**PP_4738 (Uncharacterized protein) in Pseudomonas putida [Q88DT1]**

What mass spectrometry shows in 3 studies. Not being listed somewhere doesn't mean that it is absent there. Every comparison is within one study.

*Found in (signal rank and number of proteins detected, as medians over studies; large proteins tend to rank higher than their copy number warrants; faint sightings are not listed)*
- cultured cells  no. 1500 of 2800 (2 studies, 1200 to 1800)

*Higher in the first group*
- 0.2 mM NaF vs no NaF in crcB deletion, in Pseudomonas putida KT2440 cells in early exponential growth: 1.9× (n=3)

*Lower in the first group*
- CRISPRi of PP_0812, PP_0815 vs control strain, in Pseudomonas putida KT2440 isoprenol-producing CRISPRi strains: 2.2× (n=3)
- CRISPRi of PP_0812, PP_1769 vs control strain, in Pseudomonas putida KT2440 isoprenol-producing CRISPRi strains: 2× (n=3)
- CRISPRi of PP_0812, PP_4189 vs control strain, in Pseudomonas putida KT2440 isoprenol-producing CRISPRi strains: 2.4× (n=3)
- 50 uM PQQ vs DMSO, start-phase culture, in Pseudomonas putida KT2440 cells: 3× (n=4)